Homo sapiens SOX10, Transcription factor SOX-10 [P56693]

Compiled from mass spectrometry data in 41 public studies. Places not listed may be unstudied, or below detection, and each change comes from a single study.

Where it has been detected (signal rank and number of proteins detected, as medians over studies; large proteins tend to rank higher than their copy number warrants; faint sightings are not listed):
SK-MEL-239 cells  no. 620 of 4700 (1 study)
OMM2.3 cells  no. 760 of 3300 (1 study)
MD55A3 cells  no. 1200 of 7700 (1 study)
WM239A cells  no. 1300 of 7200 (1 study)
OMM2.5 cells  no. 950 of 3400 (1 study)
451Lu cells  no. 1000 of 4000 (1 study)
diffuse intrinsic pontine glioma cells  no. 960 of 2600 (1 study)
MNT-1 cells  no. 1500 of 5800 (2 studies, 1200 to 1800)
A375R cells  no. 1400 of 5600 (1 study)
WM-266-4 cells  no. 990 of 2500 (1 study)
MEL202 R625G-DEG cells  no. 1800 of 7900 (1 study)
A375 cells  no. 1600 of 5800 (13 studies, middle half 1300 to 1900)
LN-229 cells  no. 1200 of 2900 (1 study)
SK-MEL-28 cells  no. 1800 of 7000 (2 studies, 1800 to 1900)
iPSC-derived retinal pigment epithelium  no. 2000 of 7600 (1 study)
SK-MEL-2 cells  no. 1900 of 6600 (1 study)
K029A cells  no. 2000 of 6600 (1 study)
SK-MEL-147 cells  no. 2700 of 8000 (1 study)
skin tumor  no. 2500 of 6500 (1 study)
MelJuSo cells  no. 2200 of 5000 (2 studies, 1900 to 2500)
melanoma  no. 2900 of 7400 (2 studies, 1300 to 4400)
midbrain organoids  no. 4300 of 6300 (1 study)

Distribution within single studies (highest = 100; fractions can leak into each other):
skin cancer cell lines 100, biliary tract cancer cell lines 15, breast cancer cell lines 9, haematopoietic and lymphoid cancer cell lines 9, down to pleura cancer cell lines 6
HCC1569 cells 100, BT-549 cells 11, HCC1954 cells 8, HCC1937 cells 8, down to SK-BR-3 cells 7
HCC2157 cells 100, HCC1937 cells 15, BT-549 cells 14, MDA-MB-468 cells 13, down to HCC1599 cells 10
A375 cells 100, SK-MEL-1 cells 75, G-361 cells 74, SH-4 cells 73, down to RPMI-7951 cells 7
SK-MEL-2 cells 100, SK-MEL-147 cells 49

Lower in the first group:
BRAF-inhibitor-resistant human A375R melanoma cells selected with PLX4032 | CR-1-31-B (10 nM, 36 h) vs DMSO | 1.9-fold (n=4)
human K029A melanoma cells | pitavastatin plus GGPP vs pitavastatin alone, in BRAF-inhibitor resistant cells | 1.4-fold (n=3)
human MD55A3 melanoma cells | IFNγ (250 U/ml, 48 h) vs untreated | 4.1-fold (n=2)
human induced pluripotent stem cell-derived retinal pigment epithelium monolayers | 12 h after enzymatic dissociation vs undissociated monolayer | 2.7-fold (n=3)
human induced pluripotent stem cell-derived retinal pigment epithelium monolayers | 48 h after enzymatic dissociation vs undissociated monolayer | 2-fold (n=3)

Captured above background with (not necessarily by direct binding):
streptavidin pull-downs of biotinylated proteins from human A375 melanoma cells expressing miniTurbo-tagged SOX10 vs streptavidin pull-downs of biotinylated proteins from human A375 melanoma cells expressing nuclear-localized miniTurbo | N-terminal miniTurbo-SOX10 pull-down vs NLS-miniTurbo control | 82-fold (n=3)
streptavidin pull-downs of biotinylated proteins from human WM164 melanoma cells expressing TurboID | TurboID-MAFG proximity labeling vs TurboID-NLS control | 4-fold (n=3)